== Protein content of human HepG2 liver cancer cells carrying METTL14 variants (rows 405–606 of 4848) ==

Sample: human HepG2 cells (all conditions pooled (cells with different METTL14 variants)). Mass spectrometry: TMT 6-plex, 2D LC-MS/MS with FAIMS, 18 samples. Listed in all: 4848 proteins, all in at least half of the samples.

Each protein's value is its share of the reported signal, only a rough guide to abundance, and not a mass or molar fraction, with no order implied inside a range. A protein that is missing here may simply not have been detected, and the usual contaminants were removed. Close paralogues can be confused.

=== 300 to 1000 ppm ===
ACADM; ACADVL; ACOX1; ACTR3; ADI1; ADK; AFP; AK2; AKR1C2; AKR1C3; ALDH3A2; ALDH4A1; ALDH5A1; AP1G1; ARF4; ATP2A2; BLVRA; CACYBP; CAMK2D; CAPN1; CAPZA1; CAPZB; CARHSP1; CBX3; CLIC4; CPPED1; CRYL1.
CSNK2A1/CSNK2A3; CTTN; CYB5A; DDAH1; DDOST; DDX3X; DHX15; DLST; DPP3; DUSP9; ECH1; ECI1; EEA1; EIF3L; EZR; FAH; FDXR; FKBP10; FKBP4; GARS1; GLOD4; GMPS; GNB1; GPT2; GSTM3; HARS1; HNRNPA0.
HNRNPC/HNRNPCL4/HNRNPCL1/…; HPD; IARS2; ILF3; IPO4; IPO7; KHSRP; LRRC47; LTA4H; MARS1; MCCC2; MCM2; MCM6; MPST; MSH2; NAP1L1; PABPC4; PAPSS1; PCYOX1; PCYT2; PEPD; PFAS; PGM3; PLIN3; PLS3; PMPCA; PPM1G.
PPP2CA; PRDX4; PRMT5; PSMB1; PSMB7; PSMC6; PSMD6; PYCR1; QARS1; RAD23B; RANBP2; RAP1B/RAP1BL; RBBP4; RNH1; RPL10; RPL11; RPL18; RPL21; RPL23; RPL23A; RPL30; RPL34; RPL35A; RPL38; RPL7A; RPS15A; RPS17.
RPS18; RPS20; SAMHD1; SARS1; SCP2; SEC23A; SF3B2; SFN; SLC2A3/SLC2A14; SLIRP; SND1; SNX1; SRSF2; SRSF6; STAT1; SUCLA2; SULT1A1/SULT1A2; TBCA; TNPO1; TPD52L2; TXNDC12; UBA2; UMPS; USP14; USP5; VPS35; VSNL1.
XPO5; YARS1; YBX1.

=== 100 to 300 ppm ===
ACACA; ACO2; ACP1; ACY1; AHSA1; AIMP1; ANP32B; APOA1; ASGR1; BCAM; CCAR2; CES2; CLIC5/CLIC6; COMT; CPOX; CTNND1; CYB5R3; DDX19A.
DHX9; DNAJA2; EIF3H; EIF3I; EIF3J; EIF5; ERO1A; ESYT1; ETF1; GCN1; GLRX3; GSTT1; HDLBP; HNRNPH1; HSD17B4; KPNA2; LAMC1; LRPAP1.
MARCKS; MCM4; MCM7; MYL6; NSFL1C; NUP93; PDHA1; PECR; PGRMC1; POTEE/POTEF/POTEI; PSMD8; RAB2A; RAB5C; RNPEP; RPL27A; RPN1; RPS27; RUVBL2.
SDF4; SERPINA1; SLC16A3; SLC2A1; SNRPD2; SRRT; STRAP; TPR; UQCRC1; UTRN.